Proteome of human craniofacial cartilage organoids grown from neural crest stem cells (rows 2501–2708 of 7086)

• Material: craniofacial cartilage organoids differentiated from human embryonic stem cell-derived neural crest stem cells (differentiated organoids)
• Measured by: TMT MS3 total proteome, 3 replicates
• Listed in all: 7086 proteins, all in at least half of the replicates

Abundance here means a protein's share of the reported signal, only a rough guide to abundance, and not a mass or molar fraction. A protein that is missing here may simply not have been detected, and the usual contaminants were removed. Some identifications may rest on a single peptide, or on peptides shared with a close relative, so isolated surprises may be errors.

| rank | gene name | protein id | protein name | share (ppm) |
| --- | --- | --- | --- | --- |
| 2501 | UFSP2 | Q9NUQ7 | Ufm1-specific protease 2 | 100 |
| 2502 | TMTC3 | Q6ZXV5 | Protein O-mannosyl-transferase TMTC3 | 100 |
| 2503 | ACTR10 | Q9NZ32 | Actin-related protein 10 | 100 |
| 2504 | CTIF | O43310 | CBP80/20-dependent translation initiation factor | 100 |
| 2505 | TMEM201 | Q5SNT2 | Transmembrane protein 201 | 100 |
| 2506 | CORO1A | P31146 | Coronin-1A | 100 |
| 2507 | CMTR1 | Q8N1G2 | Cap-specific mRNA (nucleoside-2'-O-)-methyltransferase 1 | 100 |
| 2508 | CAB39 | Q9Y376 | Calcium-binding protein 39 | 100 |
| 2509 | SNX18 | Q96RF0 | Sorting nexin-18 | 100 |
| 2510 | UAP1 | Q16222 | UDP-N-acetylhexosamine pyrophosphorylase | 100 |
| 2511 | EIF6 | P56537 | Eukaryotic translation initiation factor 6 | 100 |
| 2512 | VPS16 | Q9H269 | Vacuolar protein sorting-associated protein 16 homolog | 100 |
| 2513 | MT-ATP6 | P00846 | ATP synthase F(0) complex subunit a | 100 |
| 2514 | CMSS1 | Q9BQ75 | Protein CMSS1 | 100 |
| 2515 | UNC13B | O14795 | Protein unc-13 homolog B | 100 |
| 2516 | ECM2 | O94769 | Extracellular matrix protein 2 | 100 |
| 2517 | KIDINS220 | Q9ULH0 | Kinase D-interacting substrate of 220 kDa | 100 |
| 2518 | RBBP4 | Q09028 | Histone-binding protein RBBP4 | 100 |
| 2519 | CDKAL1 | Q5VV42 | Threonylcarbamoyladenosine tRNA methylthiotransferase | 100 |
| 2520 | STK24 | Q9Y6E0 | Serine/threonine-protein kinase 24 | 100 |
| 2521 | CLIP2 | Q9UDT6 | CAP-Gly domain-containing linker protein 2 | 100 |
| 2522 | PPP1R9B | Q96SB3 | Neurabin-2 | 100 |
| 2523 | NDUFAB1 | O14561 | Acyl carrier protein, mitochondrial | 100 |
| 2524 | IKBKG | Q9Y6K9 | NF-kappa-B essential modulator | 100 |
| 2525 | ARL2BP | Q9Y2Y0 | ADP-ribosylation factor-like protein 2-binding protein | 100 |
| 2526 | GTF3C2 | Q8WUA4 | General transcription factor 3C polypeptide 2 | 100 |
| 2527 | XRN1 | Q8IZH2 | 5'-3' exoribonuclease 1 | 100 |
| 2528 | ARHGAP5 | Q13017 | Rho GTPase-activating protein 5 | 100 |
| 2529 | TMEM245 | Q9H330 | Transmembrane protein 245 | 100 |
| 2530 | PCIF1 | Q9H4Z3 | mRNA (2'-O-methyladenosine-N(6)-)-methyltransferase | 100 |
| 2531 | APOBEC3C | Q9NRW3 | DNA dC->dU-editing enzyme APOBEC-3C | 100 |
| 2532 | AP3S1 | Q92572 | AP-3 complex subunit sigma-1 | 100 |
| 2533 | PAFAH1B3 | Q15102 | Platelet-activating factor acetylhydrolase IB subunit alpha1 | 100 |
| 2534 | GTPBP10 | A4D1E9 | GTP-binding protein 10 | 100 |
| 2535 | YTHDC2 | Q9H6S0 | 3'-5' RNA helicase YTHDC2 | 100 |
| 2536 | GALE | Q14376 | UDP-glucose 4-epimerase | 100 |
| 2537 | GEMIN4 | P57678 | Gem-associated protein 4 | 100 |
| 2538 | CTBP1 | Q13363 | C-terminal-binding protein 1 | 100 |
| 2539 | CELF2 | O95319 | CUGBP Elav-like family member 2 | 100 |
| 2540 | CLMP | Q9H6B4 | CXADR-like membrane protein | 100 |
| 2541 | RMDN1 | Q96DB5 | Regulator of microtubule dynamics protein 1 | 100 |
| 2542 | AAK1 | Q2M2I8 | AP2-associated protein kinase 1 | 100 |
| 2543 | MRPS2 | Q9Y399 | Small ribosomal subunit protein uS2m | 100 |
| 2544 | RPS6KA1 | Q15418 | Ribosomal protein S6 kinase alpha-1 | 100 |
| 2545 | PSMD8 | P48556 | 26S proteasome non-ATPase regulatory subunit 8 | 100 |
| 2546 | ODF2 | Q5BJF6 | Outer dense fiber protein 2 | 100 |
| 2547 | EIF4E | P06730 | Eukaryotic translation initiation factor 4E | 100 |
| 2548 | HNRNPH2 | P55795 | Heterogeneous nuclear ribonucleoprotein H2 | 99 |
| 2549 | DAD1 | P61803 | Dolichyl-diphosphooligosaccharide--protein glycosyltransferase subunit DAD1 | 99 |
| 2550 | GLRX | P35754 | Glutaredoxin-1 | 99 |
| 2551 | PTPN13 | Q12923 | Tyrosine-protein phosphatase non-receptor type 13 | 99 |
| 2552 | MRPL20 | Q9BYC9 | Large ribosomal subunit protein bL20m | 99 |
| 2553 | RNF11 | Q9Y3C5 | RING finger protein 11 | 99 |
| 2554 | DPH6 | Q7L8W6 | Diphthine--ammonia ligase | 99 |
| 2555 | ANAPC7 | Q9UJX3 | Anaphase-promoting complex subunit 7 | 99 |
| 2556 | KANK2 | Q63ZY3 | KN motif and ankyrin repeat domain-containing protein 2 | 99 |
| 2557 | FRMD8 | Q9BZ67 | FERM domain-containing protein 8 | 99 |
| 2558 | SBF1 | O95248 | Myotubularin-related protein 5 | 99 |
| 2559 | NAP1L1 | P55209 | Nucleosome assembly protein 1-like 1 | 99 |
| 2560 | OSBPL1A | Q9BXW6 | Oxysterol-binding protein-related protein 1 | 99 |
| 2561 | SRBD1 | Q8N5C6 | S1 RNA-binding domain-containing protein 1 | 99 |
| 2562 | CLEC3A | O75596 | C-type lectin domain family 3 member A | 99 |
| 2563 | CELSR2 | Q9HCU4 | Cadherin EGF LAG seven-pass G-type receptor 2 | 99 |
| 2564 | TIMM9 | Q9Y5J7 | Mitochondrial import inner membrane translocase subunit Tim9 | 99 |
| 2565 | TRAPPC3 | O43617 | Trafficking protein particle complex subunit 3 | 98 |
| 2566 | PALM | O75781 | Paralemmin-1 | 98 |
| 2567 | CHMP2A | O43633 | Charged multivesicular body protein 2a | 98 |
| 2568 | SNX27 | Q96L92 | Sorting nexin-27 | 98 |
| 2569 | BRIX1 | Q8TDN6 | Ribosome biogenesis protein BRX1 homolog | 98 |
| 2570 | CARMIL1 | Q5VZK9 | F-actin-uncapping protein LRRC16A | 98 |
| 2571 | NUDT3 | O95989 | Diphosphoinositol polyphosphate phosphohydrolase 1 | 98 |
| 2572 | PPP5C | P53041 | Serine/threonine-protein phosphatase 5 | 98 |
| 2573 | EIF2B5 | Q13144 | Translation initiation factor eIF2B subunit epsilon | 98 |
| 2574 | CDC23 | Q9UJX2 | Cell division cycle protein 23 homolog | 98 |
| 2575 | BABAM2 | Q9NXR7 | BRISC and BRCA1-A complex member 2 | 98 |
| 2576 | PBK | Q96KB5 | Lymphokine-activated killer T-cell-originated protein kinase | 98 |
| 2577 | STK25 | O00506 | Serine/threonine-protein kinase 25 | 98 |
| 2578 | SPARCL1 | Q14515 | SPARC-like protein 1 | 98 |
| 2579 | BCR | P11274 | Breakpoint cluster region protein | 98 |
| 2580 | B4GALT4 | O60513 | Beta-1,4-galactosyltransferase 4 | 98 |
| 2581 | ACADM | P11310 | Medium-chain specific acyl-CoA dehydrogenase, mitochondrial | 98 |
| 2582 | CXADR | P78310 | Coxsackievirus and adenovirus receptor | 98 |
| 2583 | UBXN4 | Q92575 | UBX domain-containing protein 4 | 98 |
| 2584 | NAV1 | Q8NEY1 | Neuron navigator 1 | 98 |
| 2585 | EIF3F | O00303 | Eukaryotic translation initiation factor 3 subunit F | 98 |
| 2586 | NOL11 | Q9H8H0 | Nucleolar protein 11 | 98 |
| 2587 | HOOK3 | Q86VS8 | Protein Hook homolog 3 | 98 |
| 2588 | MTX3 | Q5HYI7 | Metaxin-3 | 98 |
| 2589 | SMAD9 | O15198 | Mothers against decapentaplegic homolog 9 | 98 |
| 2590 | CD99 | P14209 | CD99 antigen | 98 |
| 2591 | COLEC12 | Q5KU26 | Collectin-12 | 98 |
| 2592 | YY1 | P25490 | Transcriptional repressor protein YY1 | 98 |
| 2593 | SETD7 | Q8WTS6 | Histone-lysine N-methyltransferase SETD7 | 98 |
| 2594 | DCTN5 | Q9BTE1 | Dynactin subunit 5 | 98 |
| 2595 | CSNK1E | P49674 | Casein kinase I isoform epsilon | 97 |
| 2596 | PRPS1 | P60891 | Ribose-phosphate pyrophosphokinase 1 | 97 |
| 2597 | PAK3 | O75914 | Serine/threonine-protein kinase PAK 3 | 97 |
| 2598 | CPVL | Q9H3G5 | Probable serine carboxypeptidase CPVL | 97 |
| 2599 | SGTA | O43765 | Small glutamine-rich tetratricopeptide repeat-containing protein alpha | 97 |
| 2600 | ALKBH5 | Q6P6C2 | RNA demethylase ALKBH5 | 97 |
| 2601 | CDK9 | P50750 | Cyclin-dependent kinase 9 | 97 |
| 2602 | KPNA4 | O00629 | Importin subunit alpha-3 | 97 |
| 2603 | JUP | P14923 | Junction plakoglobin | 97 |
| 2604 | MECR | Q9BV79 | Enoyl-[acyl-carrier-protein] reductase, mitochondrial | 97 |
| 2605 | PGPEP1 | Q9NXJ5 | Pyroglutamyl-peptidase 1 | 97 |
| 2606 | MBLAC2 | Q68D91 | Acyl-coenzyme A thioesterase MBLAC2 | 97 |
| 2607 | CDC27 | P30260 | Cell division cycle protein 27 homolog | 97 |
| 2608 | DLG1 | Q12959 | Disks large homolog 1 | 97 |
| 2609 | ANKHD1 | Q8IWZ3 | Ankyrin repeat and KH domain-containing protein 1 | 97 |
| 2610 | COX6B1 | P14854 | Cytochrome c oxidase subunit 6B1 | 97 |
| 2611 | NMRAL1 | Q9HBL8 | NmrA-like family domain-containing protein 1 | 97 |
| 2612 | NAA10 | P41227 | N-alpha-acetyltransferase 10 | 97 |
| 2613 | LACTB2 | Q53H82 | Endoribonuclease LACTB2 | 97 |
| 2614 | ATP11C | Q8NB49 | Phospholipid-transporting ATPase IG | 97 |
| 2615 | CRIP2 | P52943 | Cysteine-rich protein 2 | 97 |
| 2616 | ANKRD28 | O15084 | Serine/threonine-protein phosphatase 6 regulatory ankyrin repeat subunit A | 97 |
| 2617 | COMP | P49747 | Cartilage oligomeric matrix protein | 97 |
| 2618 | PPP3CA | Q08209 | Protein phosphatase 3 catalytic subunit alpha | 97 |
| 2619 | RFC5 | P40937 | Replication factor C subunit 5 | 96 |
| 2620 | NCBP3 | Q53F19 | Nuclear cap-binding protein subunit 3 | 96 |
| 2621 | PTRHD1 | Q6GMV3 | Putative peptidyl-tRNA hydrolase PTRHD1 | 96 |
| 2622 | U2AF2 | P26368 | Splicing factor U2AF 65 kDa subunit | 96 |
| 2623 | NCEH1 | Q6PIU2 | Neutral cholesterol ester hydrolase 1 | 96 |
| 2624 | NT5C3B | Q969T7 | 7-methylguanosine phosphate-specific 5'-nucleotidase | 96 |
| 2625 | LANCL2 | Q9NS86 | LanC-like protein 2 | 96 |
| 2626 | GCLC | P48506 | Glutamate--cysteine ligase catalytic subunit | 96 |
| 2627 | TPD52L2 | O43399 | Tumor protein D54 | 96 |
| 2628 | ICMT | O60725 | Protein-S-isoprenylcysteine O-methyltransferase | 96 |
| 2629 | NUMB | P49757 | Protein numb homolog | 96 |
| 2630 | NT5C2 | P49902 | Cytosolic purine 5'-nucleotidase | 96 |
| 2631 | DGUOK | Q16854 | Deoxyguanosine kinase, mitochondrial | 96 |
| 2632 | BAG5 | Q9UL15 | BAG family molecular chaperone regulator 5 | 96 |
| 2633 | DNTTIP1 | Q9H147 | Deoxynucleotidyltransferase terminal-interacting protein 1 | 95 |
| 2634 | POLR2C | P19387 | DNA-directed RNA polymerase II subunit RPB3 | 95 |
| 2635 | NUBP1 | P53384 | Cytosolic Fe-S cluster assembly factor NUBP1 | 95 |
| 2636 | NDUFB7 | P17568 | NADH dehydrogenase [ubiquinone] 1 beta subcomplex subunit 7 | 95 |
| 2637 | ERAP1 | Q9NZ08 | Endoplasmic reticulum aminopeptidase 1 | 95 |
| 2638 | HDHD2 | Q9H0R4 | Haloacid dehalogenase-like hydrolase domain-containing protein 2 | 95 |
| 2639 | PNKP | Q96T60 | Bifunctional polynucleotide phosphatase/kinase | 95 |
| 2640 | PRP4K | Q13523 | Serine/threonine-protein kinase PRP4 homolog | 95 |
| 2641 | MSI2 | Q96DH6 | RNA-binding protein Musashi homolog 2 | 95 |
| 2642 | NDUFA6 | P56556 | NADH dehydrogenase [ubiquinone] 1 alpha subcomplex subunit 6 | 95 |
| 2643 | RBM15 | Q96T37 | RNA-binding protein 15 | 95 |
| 2644 | FYN | P06241 | Tyrosine-protein kinase Fyn | 95 |
| 2645 | CEP41 | Q9BYV8 | Centrosomal protein of 41 kDa | 95 |
| 2646 | MYO1E | Q12965 | Unconventional myosin-Ie | 95 |
| 2647 | ACBD6 | Q9BR61 | Acyl-CoA-binding domain-containing protein 6 | 95 |
| 2648 | DPY19L3 | Q6ZPD9 | Protein C-mannosyl-transferase DPY19L3 | 95 |
| 2649 | FTH1 | P02794 | Ferritin heavy chain | 95 |
| 2650 | ISCA1 | Q9BUE6 | Iron-sulfur cluster assembly 1 homolog, mitochondrial | 95 |
| 2651 | BCCIP | Q9P287 | BRCA2 and CDKN1A-interacting protein | 95 |
| 2652 | GPC2 | Q8N158 | Glypican-2 | 95 |
| 2653 | MRPL43 | Q8N983 | Large ribosomal subunit protein mL43 | 95 |
| 2654 | NFS1 | Q9Y697 | Cysteine desulfurase | 95 |
| 2655 | ISG15 | P05161 | Ubiquitin-like protein ISG15 | 95 |
| 2656 | MYO18A | Q92614 | Unconventional myosin-XVIIIa | 95 |
| 2657 | INTS1 | Q8N201 | Integrator complex subunit 1 | 95 |
| 2658 | PI4KA | P42356 | Phosphatidylinositol 4-kinase alpha | 95 |
| 2659 | NDUFB9 | Q9Y6M9 | NADH dehydrogenase [ubiquinone] 1 beta subcomplex subunit 9 | 95 |
| 2660 | DGKZ | Q13574 | Diacylglycerol kinase zeta | 95 |
| 2661 | CCDC93 | Q567U6 | Coiled-coil domain-containing protein 93 | 94 |
| 2662 | FNBP1L | Q5T0N5 | Formin-binding protein 1-like | 94 |
| 2663 | RUFY2 | Q8WXA3 | RUN and FYVE domain-containing protein 2 | 94 |
| 2664 | MYD88 | Q99836 | Myeloid differentiation primary response protein MyD88 | 94 |
| 2665 | PPP2R5A | Q15172 | Serine/threonine-protein phosphatase 2A 56 kDa regulatory subunit alpha isoform | 94 |
| 2666 | ARHGAP17 | Q68EM7 | Rho GTPase-activating protein 17 | 94 |
| 2667 | RUSF1 | Q96GQ5 | RUS family member 1 | 94 |
| 2668 | U2AF1 | Q01081 | Splicing factor U2AF 35 kDa subunit | 94 |
| 2669 | SULT1A1 | P50225 | Sulfotransferase 1A1 | 94 |
| 2670 | SMAP2 | Q8WU79 | Stromal membrane-associated protein 2 | 94 |
| 2671 | LAS1L | Q9Y4W2 | Ribosomal biogenesis protein LAS1L | 94 |
| 2672 | TRAF2 | Q12933 | TNF receptor-associated factor 2 | 94 |
| 2673 | MET | P08581 | Hepatocyte growth factor receptor | 94 |
| 2674 | GLUL | P15104 | Glutamine synthetase | 94 |
| 2675 | STK38 | Q15208 | Serine/threonine-protein kinase 38 | 94 |
| 2676 | COQ5 | Q5HYK3 | 2-methoxy-6-polyprenyl-1,4-benzoquinol methylase, mitochondrial | 94 |
| 2677 | TOMM34 | Q15785 | Mitochondrial import receptor subunit TOM34 | 94 |
| 2678 | CISD3 | P0C7P0 | CDGSH iron-sulfur domain-containing protein 3, mitochondrial | 94 |
| 2679 | TUBA1C | Q9BQE3 | Tubulin alpha-1C chain | 93 |
| 2680 | TK2 | O00142 | Thymidine kinase 2, mitochondrial | 93 |
| 2681 | GTF2B | Q00403 | Transcription initiation factor IIB | 93 |
| 2682 | MAPRE2 | Q15555 | Microtubule-associated protein RP/EB family member 2 | 93 |
| 2683 | MCUR1 | Q96AQ8 | Mitochondrial calcium uniporter regulator 1 | 93 |
| 2684 | SULF1 | Q8IWU6 | Extracellular sulfatase Sulf-1 | 93 |
| 2685 | NLGN4X | Q8N0W4 | Neuroligin-4, X-linked | 93 |
| 2686 | CYP51A1 | Q16850 | Lanosterol 14-alpha demethylase | 93 |
| 2687 | ECI1 | P42126 | Enoyl-CoA delta isomerase 1, mitochondrial | 93 |
| 2688 | CROT | Q9UKG9 | Peroxisomal carnitine O-octanoyltransferase | 93 |
| 2689 | ATP6V0C | P27449 | V-type proton ATPase 16 kDa proteolipid subunit c | 93 |
| 2690 | CARS2 | Q9HA77 | Probable cysteine--tRNA ligase, mitochondrial | 93 |
| 2691 | DHX40 | Q8IX18 | Probable ATP-dependent RNA helicase DHX40 | 93 |
| 2692 | PNPLA6 | Q8IY17 | Patatin-like phospholipase domain-containing protein 6 | 93 |
| 2693 | CPOX | P36551 | Oxygen-dependent coproporphyrinogen-III oxidase, mitochondrial | 93 |
| 2694 | ANPEP | P15144 | Aminopeptidase N | 93 |
| 2695 | PUS7 | Q96PZ0 | Pseudouridylate synthase 7 homolog | 93 |
| 2696 | NDC1 | Q9BTX1 | Nucleoporin NDC1 | 93 |
| 2697 | UBE2I | P63279 | SUMO-conjugating enzyme UBC9 | 93 |
| 2698 | BMS1 | Q14692 | Ribosome biogenesis protein BMS1 homolog | 93 |
| 2699 | COPS3 | Q9UNS2 | COP9 signalosome complex subunit 3 | 93 |
| 2700 | EXOC3L4 | Q17RC7 | Exocyst complex component 3-like protein 4 | 93 |
| 2701 | GIT1 | Q9Y2X7 | ARF GTPase-activating protein GIT1 | 93 |
| 2702 | MID1 | O15344 | E3 ubiquitin-protein ligase Midline-1 | 93 |
| 2703 | ST3GAL1 | Q11201 | CMP-N-acetylneuraminate-beta-galactosamide-alpha-2,3-sialyltransferase 1 | 93 |
| 2704 | STX7 | O15400 | Syntaxin-7 | 93 |
| 2705 | WASHC4 | Q2M389 | WASH complex subunit 4 | 93 |
| 2706 | CRYL1 | Q9Y2S2 | Lambda-crystallin homolog | 93 |
| 2707 | WASL | O00401 | Actin nucleation-promoting factor WASL | 93 |
| 2708 | PPP3R1 | P63098 | Calcineurin subunit B type 1 | 93 |